# Chaetomium thermophilum Putative rho-GTPase-activating protein (CTHT_0029220)

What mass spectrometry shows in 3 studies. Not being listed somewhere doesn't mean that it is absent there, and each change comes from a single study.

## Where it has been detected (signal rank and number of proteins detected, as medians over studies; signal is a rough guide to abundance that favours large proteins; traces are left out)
* mycelium	#430 of 3700 (1 study)
* cultured cells	#1000 of 5000 (1 study)

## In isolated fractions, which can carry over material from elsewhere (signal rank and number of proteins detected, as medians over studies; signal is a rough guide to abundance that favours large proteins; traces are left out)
* cultured cells, high-molecular-weight SEC fractions	#390 of 3000 (1 study)